P0560C03.1, threonine synthase, Oryza sativa [Q6L4H5]

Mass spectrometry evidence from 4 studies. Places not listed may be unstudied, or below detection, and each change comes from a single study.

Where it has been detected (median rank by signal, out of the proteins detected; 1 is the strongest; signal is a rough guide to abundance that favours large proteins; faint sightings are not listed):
* shoot (Oryza sativa with Rhizoctonia solani)	no. 670 of 4300 (1 study)
* shoot	no. 710 of 4300 (1 study)
* seedling	no. 980 of 4200 (1 study)
* leaf	no. 1400 of 8200 (2 studies, 1300 to 1500)